Title: Homo sapiens IL18R1, Interleukin-18 receptor 1

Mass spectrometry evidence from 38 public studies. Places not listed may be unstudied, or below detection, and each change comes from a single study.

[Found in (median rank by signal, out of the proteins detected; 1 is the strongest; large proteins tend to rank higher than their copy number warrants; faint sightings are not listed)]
• pancreatic islets  rank 800 of 6900 (1 study)
• exocrine pancreas  rank 1000 of 6700 (1 study)
• interventricular septum  rank 1400 of 5400 (1 study)
• CD4+ T cells  rank 2500 of 7700 (2 studies, 2100 to 2900)
• CD8+ T cells  rank 1700 of 2900 (1 study)
• T2 cells  rank 2200 of 4700 (1 study)
• Kasumi-1 cells  rank 2200 of 4500 (1 study)
• T cells  rank 2500 of 5400 (1 study)
• neutrophils  rank 1800 of 2900 (1 study)
• microglia  rank 3000 of 7200 (1 study)
• cholangiocytes  rank 3000 of 7500 (1 study)
• mobilized peripheral blood CD34+ cells  rank 3700 of 8300 (1 study)
• U937 cells  rank 3200 of 5800 (2 studies, 1800 to 4700)
• brain microvascular endothelial cells  rank 3100 of 5300 (1 study)
• lymphoma cell lines  rank 4100 of 9100 (1 study)
• THP-1 macrophages  rank 3400 of 5500 (1 study)
• induced pluripotent stem cells  rank 4300 of 8700 (2 studies, 2200 to 6300)
• blood neutrophils  rank 3300 of 5000 (1 study)
• iPSC-derived cardiomyocytes  rank 3800 of 6500 (1 study)
• HUVEC  rank 5400 of 8500 (1 study)
• leukemic stem/progenitor cells  rank 5300 of 7800 (1 study)
• PSN1 cells  rank 6100 of 8900 (1 study)

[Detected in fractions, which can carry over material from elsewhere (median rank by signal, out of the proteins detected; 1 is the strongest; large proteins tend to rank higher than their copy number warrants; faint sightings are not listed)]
• EBV B lymphoblastoid cells, cell surface  rank 140 of 2700 (1 study)
• A549 cells, late endosomes (Homo sapiens with Influenza A virus)  rank 1700 of 7200 (1 study)
• A549 cells, early endosomes (Homo sapiens with Influenza A virus)  rank 2000 of 7400 (1 study)

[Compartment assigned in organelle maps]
• plasma membrane  NCI-H322 cells
• cytosol (UniProt gives membrane)  HEK293 cells

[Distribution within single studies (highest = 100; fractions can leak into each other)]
• HCC1143 cells 100, SUM149PT cells 32, BT-20 cells 31, HCC38 cells 22, down to T47D cells 13
• EBV B lymphoblastoid cells cell surface 100, SUP-B15 cells cell surface 1
• COG-LL-356h cells 100, TALL-104 cells 85, CCRF-SB cells 70, PEER cells 26, down to DND-41 cells 3
• SNU-387 cells 100, HuH-1 cells 57, PH5CH hepatocytes 56, HuH-6 cells 23, down to PLC/PRF/5 cells 2
• SNU-387 cells 100, PH5CH-LTm cells 97, PH5CM-LTb1 cells 89, HuH-1 cells 58, down to PLC/PRF/5 cells 2

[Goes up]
• EBV infection (4 days) vs uninfected [primary B cells isolated from human peripheral blood and cultured]: 5x (n=3)
• EBV infection (7 days) vs uninfected [primary B cells isolated from human peripheral blood and cultured]: 6x (n=3)
• EBV infection (14 days) vs uninfected [primary B cells isolated from human peripheral blood and cultured]: 10x (n=3)
• EBV infection (28 days) vs uninfected [primary B cells isolated from human peripheral blood and cultured]: 10x (n=3)
• tazemetostat vs DMSO, wild-type HIV-1 infection [human CD4+ T cells infected in vitro with wild-type HIV-1]: 1.7x (n=6)
• TWS119 (7 µmol/L) vs DMSO [chronically stimulated human primary CD8+ T cells expanded in culture]: 1.9x (n=3)
• IFN-γ (48 h) vs no IFN-γ, both with PTP4A1 siRNA [human NCI-H1944 lung adenocarcinoma cells]: 1.4x (n=3)
• ZNF217 knockout vs wild type [human RC-K8 lymphoma cell clones]: 1.8x (n=4)
• 10 µM TBBPA vs DMSO (8 days) [in vitro differentiated human SGBS adipocytes]: 2.9x (n=4)

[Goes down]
• term vs second trimester gestation [extracellular vesicles isolated from human amniotic fluid]: quantified only in Second trimester (n=6)

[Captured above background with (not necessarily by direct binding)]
• biotinylated glycoproteins vs non-biotinylated background, parental cells [cell surface of human 293T cells]: 100x (n=4)

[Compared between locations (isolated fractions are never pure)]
• membrane/organelle fraction vs cytosol, resting cells [Homo sapiens CD4+ T cells]: 2.4x higher (n=3)
• HepG2 cells vs PH5CH hepatocytes [Homo sapiens]: 4.1x lower (n=3)
• HLE cells vs PH5CH hepatocytes [Homo sapiens]: quantified only in PH5CH (n=3)